**Pseudomonas putida rpsU Small ribosomal subunit protein bS21**

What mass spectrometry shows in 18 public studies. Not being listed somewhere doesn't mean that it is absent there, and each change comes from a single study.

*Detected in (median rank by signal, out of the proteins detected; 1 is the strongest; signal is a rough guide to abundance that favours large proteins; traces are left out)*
- cultured cells — rank 150 of 2000 (17 studies, middle half 120 to 190)

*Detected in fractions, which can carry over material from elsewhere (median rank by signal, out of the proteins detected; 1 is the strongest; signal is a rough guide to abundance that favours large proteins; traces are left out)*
- cultured cells, membranes — rank 230 of 2400 (1 study)

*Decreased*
- membrane-enriched fraction of cultured Pseudomonas putida BIRD-1 ΔaepXVW mutant cells; 2-aminoethylphosphonate as sole phosphorus source vs low phosphate: 2.2-fold (n=3)
- Pseudomonas putida KT2440 wild-type strain cultures; acetate vs glucose as carbon source: 2.3-fold (n=3)
- cells of engineered Pseudomonas putida KT2440 strains; evolved strain LSM1 vs parental strain JE3692, both in high sugar mixture medium: 1.6-fold (n=4)
- Pseudomonas putida KT2440 isoprenol-producing CRISPRi strains; CRISPRi of PP_0812, PP_4189 vs control strain: 1.5-fold (n=3)
- Pseudomonas putida KT2440 isoprenol-producing CRISPRi strains; CRISPRi of PP_0813, PP_0814 vs control strain: 1.5-fold (n=3)
- Pseudomonas putida KT2440 CRISPRi strains engineered for isoprenol production; CRISPRi PP_0368+PP_0751+PP_0812+PP_0815 vs control strain: 1.6-fold (n=3)
- Pseudomonas putida KT2440 CRISPRi strains engineered for isoprenol production; CRISPRi PP_0751+PP_0815+PP_4189 vs control strain: 1.5-fold (n=3)
- Pseudomonas putida KT2440 CRISPRi strains engineered for isoprenol production; CRISPRi PP_0812+PP_0813+PP_4189 vs control strain: 1.5-fold (n=3)
- Pseudomonas putida KT2440 CRISPRi strains engineered for isoprenol production; CRISPRi PP_0812+PP_0815+PP_4189 vs control strain: 1.6-fold (n=3); this study has 2 more such comparisons
- Pseudomonas putida KT2440 engineered strains for isoprenol production; CRISPRi array targeting PP_0368, PP_0528, PP_0751, PP_0815 vs control strain: 1.6-fold (n=3)